At2g43590, Endochitinase At2g43590 in Arabidopsis thaliana [O24658]

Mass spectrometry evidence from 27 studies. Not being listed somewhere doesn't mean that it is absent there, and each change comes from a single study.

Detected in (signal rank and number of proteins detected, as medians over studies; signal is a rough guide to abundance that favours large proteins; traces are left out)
- leaf trichomes | no. 500 of 940 (1 study)
- seedling (Arabidopsis thaliana with Actinacidiphila cocklensis) | no. 920 of 2400 (1 study)
- seed | no. 1800 of 7800 (1 study)
- phyllosphere (Methylobacterium extorquens with Arabidopsis thaliana) | no. 950 of 2200 (1 study)
- seedling (Arabidopsis thaliana with Actinacidiphila bryophytorum) | no. 1000 of 2400 (1 study)
- shoot | no. 1600 of 6100 (2 studies, 430 to 2900)
- seedling | no. 1900 of 5000 (4 studies, 1100 to 3200)
- leaf | no. 1700 of 2700 (2 studies, 1500 to 1900)
- leaf epidermis (Arabidopsis thaliana with Fusarium graminearum) | no. 2100 of 3600 (1 study)
- leaf epidermis | no. 2200 of 3700 (1 study)
- whole plant | no. 2600 of 4600 (5 studies, 770 to 3800)
- root | no. 2800 of 4800 (5 studies, 1100 to 4000)

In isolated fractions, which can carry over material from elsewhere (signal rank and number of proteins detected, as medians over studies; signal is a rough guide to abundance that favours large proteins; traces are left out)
- leaf apoplast, apoplastic fluid (Arabidopsis thaliana with Albugo candida) | no. 24 of 2000 (1 study)
- leaf apoplast, apoplastic fluid (Arabidopsis thaliana with Albugo laibachii) | no. 160 of 2000 (1 study)
- leaf, apoplastic fluid | no. 160 of 1300 (1 study)
- rosette, apoplast | no. 230 of 820 (1 study)
- leaf apoplast, apoplastic fluid | no. 350 of 1800 (1 study)

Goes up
- hypk-1 mutant vs wild type — leaves of Arabidopsis thaliana plants — 3.9x (n=3)
- hypk-3 mutant vs wild type — leaves of Arabidopsis thaliana plants — 3.8x (n=3)
- amiNAA10 knockdown vs wild type — leaves of Arabidopsis thaliana — 3.4x (n=3)
- pNHP1 line vs wild type — leaves of 28-day-old Arabidopsis thaliana plants — 1.9x (n=3)
- Albugo candida Nc2 infection (10 days) vs uninfected — apoplastic fluid from leaves of Arabidopsis thaliana — 23x (n=3)
- proUBQ10::sfGFP-MfnG (OMY-producing) vs wild type — shoots of 14-day-old Arabidopsis thaliana seedlings grown on MS Gelzan plates — 3.4x (n=3)

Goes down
- proUBQ10::sfGFP-MfnG (OMY-producing) vs wild type — roots of 14-day-old Arabidopsis thaliana seedlings grown on MS Gelzan plates — 2.3x (n=3)
- lhy cca1 mutant vs wild type, both at 15 min twilight — rosettes of Arabidopsis thaliana Col-0 plants grown in 12 h light/12 h dark — 2.9x (n=4)
- imbibed (48 h) vs after-ripened seeds, monosomal fraction — seeds of Arabidopsis thaliana accession Cvi-0 — 2.7x (n=3)
- Cvi-0 vs Col-0, imbibed seeds, polysomal fraction — seeds of Arabidopsis thaliana accession Cvi-0 vs seeds of Arabidopsis thaliana accession Col-0 — 3.9x (n=3)
- chs5 mutant vs Col-0 wild type, both mock-inoculated — axenic Arabidopsis thaliana seedlings grown in vitro for 24 days — 3.6x (n=3)
- var1-1 mutant vs wild type, under cold stress at 12 °C — whole Arabidopsis thaliana plants — 3.4x (n=3)
- carbon starvation vs control with carbon — Arabidopsis thaliana Col-0 plants — 5.8x (n=4)
- carbon starvation vs control with carbon, in atg5 knockout — Arabidopsis thaliana plants — 4.3x (n=4)
- carbon starvation vs control with carbon, in atg7 knockout — Arabidopsis thaliana plants — 6.8x (n=4)
- carbon starvation vs control with carbon, in atg8 nine-gene mutant — Arabidopsis thaliana plants — quantified only in atg8 control (n=4)